Adenine (entries 1 to 213 of 639)

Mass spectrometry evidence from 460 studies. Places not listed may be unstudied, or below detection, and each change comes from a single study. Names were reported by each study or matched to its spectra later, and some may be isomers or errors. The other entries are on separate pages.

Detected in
* liver (Mus musculus) | 31 studies
* blood plasma (Homo sapiens) | 23 studies
* heart (Mus musculus) | 17 studies
* blood serum (Homo sapiens) | 15 studies
* blood plasma (Mus musculus) | 14 studies
* blood serum (Mus musculus) | 14 studies
* feces (Homo sapiens) | 12 studies
* cecal contents (Mus musculus) | 10 studies
* feces (Mus musculus) | 9 studies
* urine (Homo sapiens) | 8 studies
* brain (Mus musculus) | 8 studies
* kidney (Mus musculus) | 8 studies
* lung (Mus musculus) | 8 studies
* cultured cells (Escherichia coli) | 7 studies
* K562 cells (Homo sapiens) | 7 studies
* skeletal muscle (Mus musculus) | 6 studies
* gastrocnemius muscle (Mus musculus) | 6 studies
* bone marrow-derived macrophages (Mus musculus) | 6 studies
* infected red blood cells (Plasmodium falciparum with Homo sapiens) | 6 studies
* liver (Rattus norvegicus) | 6 studies
* liver (Homo sapiens) | 5 studies
* spleen (Mus musculus) | 5 studies
* cultured cells (Saccharomyces cerevisiae) | 5 studies
* feces (microbial community with Homo sapiens) | 5 studies
* cerebrospinal fluid (Homo sapiens) | 4 studies
* CD8 T cells (Mus musculus) | 4 studies
* cerebrospinal fluid (Mus musculus) | 4 studies
* hippocampus (Mus musculus) | 4 studies
* red blood cells (Homo sapiens) | 3 studies
* saliva (Homo sapiens) | 3 studies
* MDA-MB-231 cells (Homo sapiens) | 3 studies
* blood (Homo sapiens) | 3 studies
* quadriceps muscle (Mus musculus) | 3 studies
* retina (Mus musculus) | 3 studies
* colon (Mus musculus) | 3 studies
* hippocampus (Rattus norvegicus) | 3 studies
* heart (Rattus norvegicus) | 3 studies
* blood plasma (Rattus norvegicus) | 3 studies
* uterine fluid (Bos taurus) | 2 studies
* skeletal muscle (Bos taurus) | 2 studies
* L1 larva (Caenorhabditis elegans) | 2 studies
* blood serum (Canis lupus familiaris) | 2 studies
* liver (Danio rerio) | 2 studies
* whole body (Drosophila melanogaster) | 2 studies
* head (Drosophila melanogaster) | 2 studies
* prostate cancer cell lines (Homo sapiens) | 2 studies
* stomach cancer cell lines (Homo sapiens) | 2 studies
* thyroid cancer cells (Homo sapiens) | 2 studies
* urinary tract cancer cells (Homo sapiens) | 2 studies
* A549 cells (Homo sapiens) | 2 studies
* pancreas (Homo sapiens) | 2 studies
* MDA-MB-468 cells (Homo sapiens) | 2 studies
* PC-3 cells (Homo sapiens) | 2 studies
* platelets (Homo sapiens) | 2 studies
* MCF7 cells (Homo sapiens) | 2 studies
* U2OS cells (Homo sapiens) | 2 studies
* A375 cells (Homo sapiens) | 2 studies
* cerebellum (Homo sapiens) | 2 studies
* HEK293 cells (Homo sapiens) | 2 studies
* HEK293T cells (Homo sapiens) | 2 studies
* hypothalamus (Mus musculus) | 2 studies
* small intestine contents (Mus musculus) | 2 studies
* heart ventricle (Mus musculus) | 2 studies
* brown adipose tissue (Mus musculus) | 2 studies
* macrophages (Mus musculus) | 2 studies
* peritoneal macrophages (Mus musculus) | 2 studies
* cecum (Mus musculus) | 2 studies
* cerebral cortex (Mus musculus) | 2 studies
* urine (Mus musculus) | 2 studies
* colon contents (Mus musculus) | 2 studies
* frontal cortex (Mus musculus) | 2 studies
* right ventricle (Rattus norvegicus) | 2 studies
* cultured cells (Salmonella enterica) | 2 studies
* kernel (Zea mays) | 2 studies
* feces (microbial community with Mus musculus) | 2 studies
* surface seawater (microbial community) | 2 studies
* cultured cells (Acinetobacter johnsonii) | 1 study
* cultured cells (Acinetobacter radioresistens) | 1 study
* feces (Acinonyx jubatus) | 1 study
* plant tissue (Aconitum carmichaelii) | 1 study
* plant tissue (Amorpha fruticosa) | 1 study
* whole body (Apis mellifera) | 1 study
* inflorescence (Arabidopsis thaliana) | 1 study
* leaf (Arabidopsis thaliana) | 1 study
* root (Arabidopsis thaliana) | 1 study
* mixed tissues (Ardisia japonica) | 1 study
* plant tissue (Arundina graminifolia) | 1 study
* thallus (Asparagopsis armata) | 1 study
* thallus (Asparagopsis taxiformis) | 1 study
* plant tissue (Astragalus membranaceus) | 1 study
* cultured cells (Auxenochlorella protothecoides) | 1 study
* cultured cells (Bacillus subtilis) | 1 study
* cultured cells (Bacteria) | 1 study
* plant tissue (Bassia scoparia) | 1 study
* plant tissue (Bletilla striata) | 1 study
* blood plasma (Bos taurus) | 1 study
* Brussels sprout (Brassica oleracea) | 1 study
* plant tissue (Broussonetia papyrifera) | 1 study
* whole animal (Caenorhabditis elegans) | 1 study
* several tissues (Callistemon rigidus) | 1 study
* tea leaf (Camellia sinensis) | 1 study
* cultured cells (Candida albicans) | 1 study
* duodenum (Canis lupus familiaris) | 1 study
* ileum (Canis lupus familiaris) | 1 study
* colon (Canis lupus familiaris) | 1 study
* rectum (Canis lupus familiaris) | 1 study
* biceps femoris muscle (Canis lupus familiaris) | 1 study
* long digital extensor muscle (Canis lupus familiaris) | 1 study
* MDCK cells (Canis lupus familiaris) | 1 study
* blood plasma (Canis lupus familiaris) | 1 study
* feces (Canis lupus familiaris) | 1 study
* multiple tissues (Canna indica) | 1 study
* blood plasma (Capra hircus) | 1 study
* milk (Capra hircus) | 1 study
* whole larvae (Centroptilum triangulifer) | 1 study
* protonema (Ceratodon purpureus) | 1 study
* feces (Ceratotherium simum simum) | 1 study
* cultured cells (Chlamydomonas reinhardtii) | 1 study
* plant tissue (Clematis chinensis) | 1 study
* plant tissue (Coffea arabica) | 1 study
* mother bulb (Corydalis yanhusuo) | 1 study
* son bulb (Corydalis yanhusuo) | 1 study
* plant tissue (Cycas revoluta) | 1 study
* root (Cynodon transvaalensis with Belonolaimus longicaudatus) | 1 study
* larva (Danio rerio) | 1 study
* embryo (Danio rerio) | 1 study
* brain (Danio rerio) | 1 study
* eye (Danio rerio) | 1 study
* fin (Danio rerio) | 1 study
* heart (Danio rerio) | 1 study
* intestine (Danio rerio) | 1 study
* muscle (Danio rerio) | 1 study
* blood serum (Danio rerio) | 1 study
* larva (Drosophila melanogaster) | 1 study
* whole body (Drosophila pseudoobscura) | 1 study
* whole body (Drosophila sechellia) | 1 study
* whole body (Drosophila simulans) | 1 study
* larva (Duponchelia fovealis) | 1 study
* larva (Duponchelia fovealis with Beauveria bassiana) | 1 study
* feces (Felis catus) | 1 study
* mixed tissues (Ficus carica) | 1 study
* plant tissue (Forsythia viridissima) | 1 study
* cultured cells (Fusobacterium nucleatum) | 1 study
* plant tissue (Gardenia jasminoides) | 1 study
* plant tissue (Ginkgo biloba) | 1 study
* plant tissue (Glycine max) | 1 study
* thallus (Gracilaria) | 1 study
* cultured cells (Haemophilus influenzae) | 1 study
* latex (Hevea brasiliensis) | 1 study
* autonomic ganglia cancer cell lines (Homo sapiens) | 1 study
* biliary tract cancer cell lines (Homo sapiens) | 1 study
* bone cancer cell lines (Homo sapiens) | 1 study
* breast cancer cell lines (Homo sapiens) | 1 study
* central nervous system cancer cell lines (Homo sapiens) | 1 study
* endometrium cancer cell lines (Homo sapiens) | 1 study
* haematopoietic and lymphoid cancer cell lines (Homo sapiens) | 1 study
* kidney cancer cell lines (Homo sapiens) | 1 study
* large intestine cancer cell lines (Homo sapiens) | 1 study
* liver cancer cell lines (Homo sapiens) | 1 study
* lung cancer cell lines (Homo sapiens) | 1 study
* esophagus cancer cell lines (Homo sapiens) | 1 study
* ovary cancer cell lines (Homo sapiens) | 1 study
* pancreas cancer cell lines (Homo sapiens) | 1 study
* pleura cancer cell lines (Homo sapiens) | 1 study
* salivary gland cancer cell lines (Homo sapiens) | 1 study
* skin cancer cell lines (Homo sapiens) | 1 study
* soft tissue cancer cell lines (Homo sapiens) | 1 study
* upper aerodigestive tract cancer cell lines (Homo sapiens) | 1 study
* A549 cells (Homo sapiens with Rickettsia parkeri) | 1 study
* PLC cells (Homo sapiens) | 1 study
* tibia (Homo sapiens) | 1 study
* scalp (Homo sapiens) | 1 study
* glioblastoma stem cells (Homo sapiens) | 1 study
* AML cell lines (Homo sapiens) | 1 study
* keratinocytes (Homo sapiens) | 1 study
* melanoma cells (Homo sapiens) | 1 study
* prostate (Homo sapiens) | 1 study
* HT-29 cells (Homo sapiens) | 1 study
* breast milk (Homo sapiens) | 1 study
* HepG2 cells (Homo sapiens) | 1 study
* neuroblastoma cell lines (Homo sapiens) | 1 study
* osteosarcoma cell lines (Homo sapiens) | 1 study
* ovarian cancer cell lines (Homo sapiens) | 1 study
* pancreatic cancer cell lines (Homo sapiens) | 1 study
* soft tissue sarcoma cells (Homo sapiens) | 1 study
* upper aerodigestive cancer cells (Homo sapiens) | 1 study
* blood serum (Homo sapiens with Plasmodium falciparum) | 1 study
* fibroblasts (Homo sapiens) | 1 study
* NCI/ADR-RES cells (Homo sapiens) | 1 study
* jejunum lumen (Homo sapiens) | 1 study
* 8988T cells (Homo sapiens) | 1 study
* blood platelets (Homo sapiens) | 1 study
* xenograft tumor (Homo sapiens with Mus musculus) | 1 study
* induced neurons (Homo sapiens) | 1 study
* HOG cells (Homo sapiens) | 1 study
* brain organoids (Homo sapiens) | 1 study
* midbrain organoids (Homo sapiens) | 1 study
* intestinal lumen (Homo sapiens) | 1 study
* stool (Homo sapiens) | 1 study
* thyroid (Homo sapiens) | 1 study
* hPSC-derived Schwann cells (Homo sapiens) | 1 study
* fallopian tube epithelial cells (Homo sapiens) | 1 study
* ovarian cancer cells (Homo sapiens) | 1 study
* BIN-67 cells (Homo sapiens) | 1 study
* left ventricle (Homo sapiens) | 1 study
* amniotic fluid (Homo sapiens) | 1 study
* inferior temporal gyrus (Homo sapiens) | 1 study
* multiple myeloma cells (Homo sapiens) | 1 study
* colorectal cancer cells (Homo sapiens) | 1 study
* esophagus (Homo sapiens) | 1 study
* KURAMOCHI cells (Homo sapiens) | 1 study
* primary tumor (Homo sapiens) | 1 study
* metastatic tumor (Homo sapiens) | 1 study